LOC100775219 (Beta-glucosidase), Glycine max [K7LBF4]

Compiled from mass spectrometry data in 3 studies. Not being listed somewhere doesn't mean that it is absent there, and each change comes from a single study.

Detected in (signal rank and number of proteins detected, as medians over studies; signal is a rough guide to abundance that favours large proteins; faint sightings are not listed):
- root: rank 1700 of 5500 (1 study)
- leaf: rank 2000 of 7200 (1 study)
- radicle: rank 1900 of 3100 (1 study)